## Lipid species detected in human stool from people with a normal colonoscopy

Adults at intermediate risk of colorectal cancer, without symptoms, collected a stool sample at home in the week before a colonoscopy. This page covers those whose colonoscopy found neither an advanced adenoma nor cancer. Lipids were extracted with chloroform/methanol and measured by reversed-phase liquid chromatography–mass spectrometry in positive ion mode. Identification was targeted to glycerolipids, glycerophospholipids, sphingolipids and sterol lipids held in an in-house library of standards.

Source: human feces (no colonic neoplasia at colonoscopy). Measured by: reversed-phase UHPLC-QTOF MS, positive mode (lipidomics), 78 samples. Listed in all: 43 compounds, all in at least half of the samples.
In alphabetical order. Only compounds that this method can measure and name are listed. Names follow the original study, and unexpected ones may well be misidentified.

* CE 20:4
* Cholesterol sulfate
* DG 16:0_18:0
* DG 16:0_18:1
* DG 16:0_18:2
* DG 18:0_18:1 or DG 16:0_20:1
* DG 18:1_18:1
* DG 18:1_18:2
* PC 16:0/16:0
* PC 16:0/18:0
* PC 16:0/18:1
* PC 16:0/18:2
* PC 16:0/22:6
* PC 18:0/18:1
* PC 18:2/18:2
* PE 16:0/18:2
* SM 18:0;O2/16:0
* TG 12:0_16:0_12:0 or TG 10:0_16:0_14:0
* TG 12:0_18:1_16:0
* TG 14:0_18:1_16:0 or TG 16:0_16:1_16:0
* TG 15:0_18:1_16:0
* TG 16:0_16:0_15:0
* TG 16:0_16:0_16:0
* TG 16:0_16:0_18:0
* TG 16:0_17:0_16:0 or TG 18:0_17:0_14:0
* TG 16:0_17:0_18:1
* TG 16:0_17:1_18:1
* TG 16:0_18:0_18:0
* TG 16:0_18:1_16:0
* TG 16:0_18:1_16:1 or TG 18:1_18:1_14:0 or TG 16:0_18:2_16:0
* TG 16:0_18:1_18:0
* TG 16:0_18:1_18:1
* TG 16:0_18:1_18:2
* TG 16:0_18:2_18:2
* TG 16:1_18:1_16:1 or TG 16:0_18:2_16:1
* TG 17:0_17:0_17:0 or TG 16:0_17:0_18:0
* TG 18:0_18:1_18:0
* TG 18:0_18:1_18:1
* TG 18:2_18:1_18:1 or TG 18:2_18:2_18:0
* TG 18:2_18:2_18:1
* TG 18:2_18:3_18:1
* TG 24:0_18:1_16:0
* TG 52:3

Most of the species listed are triacylglycerols and diacylglycerols, alongside phosphatidylcholines, one phosphatidylethanolamine, a sphingomyelin, cholesteryl arachidonate and cholesterol sulfate. Stool lipids mix dietary fat, material shed from the gut lining and products of gut bacteria, so odd-chain acyl groups such as 15:0 and 17:0 are expected. Several triacylglycerol identities list alternative acyl combinations because these isomers could not be told apart.